## Adcy9 – Adenylate cyclase type 9 in Mus musculus [P51830]

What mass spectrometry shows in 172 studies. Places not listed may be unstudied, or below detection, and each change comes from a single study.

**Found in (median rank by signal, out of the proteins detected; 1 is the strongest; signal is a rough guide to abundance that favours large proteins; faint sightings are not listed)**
  thalamus: rank 700 of 8800 (1 study)
  corpus callosum: rank 1100 of 5100 (2 studies, 580 to 1600)
  hippocampus: rank 1200 of 4400 (39 studies, middle half 1100 to 1700)
  prefrontal cortex: rank 1500 of 5600 (4 studies, 560 to 2300)
  cortex: rank 1500 of 5400 (2 studies, 1500 to 1600)
  cerebral cortex: rank 1600 of 5600 (12 studies, middle half 1100 to 1900)
  striatum: rank 1700 of 6100 (6 studies, 1000 to 2000)
  brain: rank 1600 of 5600 (34 studies, middle half 1300 to 2100)
  nucleus accumbens: rank 1800 of 5400 (1 study)
  frontal cortex: rank 1900 of 5400 (2 studies, 1600 to 2100)
  brainstem: rank 1800 of 5000 (2 studies, 660 to 3000)
  medial prefrontal cortex: rank 1300 of 2400 (1 study)
  femur: rank 2200 of 6200 (1 study)
  pelvis: rank 2200 of 6100 (1 study)
  forebrain: rank 2500 of 7600 (1 study)
  primary neurons: rank 2700 of 9200 (1 study)
  dentate gyrus: rank 1800 of 3800 (2 studies)
  spinal cord: rank 2200 of 5300 (2 studies, 1500 to 2900)
  forearm bone: rank 2500 of 6400 (1 study)
  ventral tegmental area: rank 1900 of 3200 (1 study)
  hippocampal CA pyramidal cell layer: rank 2100 of 3800 (1 study)
  circle of Willis: rank 2200 of 4000 (1 study)
  hippocampal graft (Homo sapiens with Mus musculus): rank 3200 of 7600 (1 study)
  hypothalamus: rank 2900 of 6300 (5 studies, 2400 to 3800)
  cerebellum: rank 3000 of 6700 (4 studies, 2600 to 4100)
  liver: rank 3200 of 7300 (11 studies, middle half 3000 to 4900)
  thoracic aorta: rank 3300 of 7900 (1 study)
  cortical neurons: rank 3500 of 8600 (1 study)
  mixed forebrain culture: rank 2300 of 3300 (1 study)
  brown adipose tissue: rank 3000 of 6100 (3 studies, 2800 to 5000)
  kidney glomerulus: rank 3700 of 8800 (1 study)
  cardiomyocytes: rank 3000 of 5800 (2 studies, 3000 to 3100)
  diaphragm: rank 3200 of 6100 (1 study)
  skeletal muscle: rank 2800 of 4600 (3 studies, 99 to 5500)
  hippocampal neurons: rank 3500 of 7300 (2 studies, 3300 to 3700)
  cultured hippocampal neurons: rank 2800 of 4400 (1 study)
  glomeruli: rank 4300 of 9700 (1 study)
  sciatic nerve: rank 3600 of 6800 (2 studies, 3500 to 3700)
  hepatoma cells: rank 4200 of 8600 (1 study)
  hepatocytes: rank 4100 of 7700 (2 studies, 3600 to 4600)
  MIN6 cells: rank 4300 of 8300 (1 study)
  heart left ventricle: rank 3400 of 5100 (1 study)
  kidney tubules: rank 4000 of 6100 (2 studies, 3400 to 4500)
  lung: rank 4300 of 7000 (7 studies, 2100 to 5000)
  ovary: rank 4300 of 6900 (2 studies, 3400 to 5100)
  brain endothelial cells: rank 4500 of 7200 (1 study)
  pancreas: rank 4700 of 7400 (2 studies, 4400 to 5000)
  colon: rank 5500 of 8800 (1 study)
  subcutaneous adipose tissue: rank 5500 of 8700 (1 study)
  stomach: rank 5300 of 7700 (1 study)
  visceral adipose tissue: rank 5600 of 8700 (1 study)
  testis: rank 6000 of 8600 (1 study)

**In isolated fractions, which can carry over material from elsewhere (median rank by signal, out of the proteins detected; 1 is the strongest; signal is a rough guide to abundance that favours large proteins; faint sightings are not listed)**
  brain, membranes: rank 270 of 4300 (2 studies, 230 to 300)
  cerebral cortex, synaptoneurosomes: rank 540 of 8600 (1 study)
  forebrain, integral membranes: rank 280 of 1900 (1 study)
  brain, synaptoneurosomes: rank 660 of 4300 (1 study)
  bone marrow, membranes: rank 1200 of 8900 (1 study)
  striatum, synaptosomes: rank 1100 of 7800 (1 study)
  hippocampus, synaptosomes: rank 870 of 4800 (5 studies, 600 to 1700)
  brain, extracellular vesicles: rank 610 of 2100 (1 study)
  brain, synaptic vesicles: rank 780 of 3100 (1 study)
  cerebral cortex, synaptosomes: rank 1400 of 6400 (2 studies, 670 to 2100)

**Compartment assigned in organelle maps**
  plasma membrane: E14TG2a cells

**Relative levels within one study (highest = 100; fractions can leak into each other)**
  brain 100, kidney 30, liver 29
  hippocampus 100, cerebral cortex 73, cerebellum 42
  brain 100, liver 27, kidney 25
  brain 100, lung 38, bone marrow 31, spleen 29, down to stomach 16
  dorsal spinal cord 100, sciatic nerve 65, dorsal root ganglion 27, paw skin 19
  hippocampus 100, frontal cortex 97, septum 92, striatum 84, down to cerebellum 42

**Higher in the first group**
  Compound 27 Elovl1 inhibitor (5 days) vs vehicle [cytoplasmic fraction of bone marrow cells from INR leukemic mice co-cultured with bone marrow endothelial cells]: 1.8x (n=3)
  4 weeks vs 1 week of age [brain of C57BL/6J mice]: 3.3x (n=9)
  4 weeks vs 1 week of age [kidney of C57BL/6J mice]: 1.9x (n=10)
  p62 T352A knock-in vs p62 wild type, both with hepatocyte Atg7 knockout [cytoplasmic fraction of livers from 3-month-old C57BL/6 mice]: 1.9x
  NHWD870 (4 mg/kg, 3 weeks) vs untreated [testis of six-week-old male C57 mice]: 1.5x (n=3)

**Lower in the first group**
  hepatocyte-specific Atg7 knockout vs control [cytoplasmic fraction of livers from 3-month-old C57BL/6 mice]: 2x
  Neisseria OMVs (50 µg/mL, 24 h) vs PBS [mouse macrophages in culture]: 2.3x (n=3)
  cerulein-induced acute pancreatitis vs sham [pancreas of mice]: 1.7x (n=6)

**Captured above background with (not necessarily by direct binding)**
  neurofascin-155-TurboID proximity labelling vs no-TurboID control [streptavidin pull-downs from sternocleidomastoid muscle of biotin-injected mice]: quantified only in Nfasc-TurboID (n=2)

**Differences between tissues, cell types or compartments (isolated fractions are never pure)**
  isolated brain endothelial cells vs full brain tissue [Mus musculus]: 6.5x lower (n=4)
  cerebellum vs hippocampus, males [Mus musculus synaptic membranes]: 3.4x lower (n=4)
  cerebellum vs frontal cortex [Mus musculus]: 2.3x lower (n=8)
  dorsal spinal cord vs dorsal root ganglia [Mus musculus]: 3.8x higher (n=6)
  kidney vs brain [Mus musculus]: 3.4x lower (n=2)
  kidney vs brain [Mus musculus]: 4x lower (n=2)
  liver vs brain [Mus musculus]: 3.5x lower (n=2)
  liver vs brain [Mus musculus]: 3.8x lower (n=2)

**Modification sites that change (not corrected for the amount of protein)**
  S1273 phosphorylation (P51830): high KCl (56 mM, 5 min) vs low KCl (5.6 mM, 5 min) [cultured hippocampal neurons from mouse embryos (DIV21)]: 1.6x lower (n=4)
  S1292 phosphorylation (P51830): high KCl (56 mM, 5 min) vs low KCl (5.6 mM, 5 min) [cultured hippocampal neurons from mouse embryos (DIV21)]: 1.5x lower (n=4)
  S1292 phosphorylation (P51830): TrkC D240A;D242A knock-in vs wild type [hippocampus of 4-week-old mice]: 1.3x higher (n=4)
  S365 phosphorylation (P51830): TrkC D240A;D242A knock-in vs wild type [cortex of 4-6 week-old mice]: 1.5x lower (n=4)
  S613 phosphorylation (P51830): ErbB2 knock-in with ERRα knockout vs wild type [hearts of 15-week-old male FVB mice]: quantified only in KI:KO (n=5)
  T535 phosphorylation (P51830): TrkC D240A;D242A knock-in vs wild type [cortex of 4-6 week-old mice]: 1.8x lower (n=4)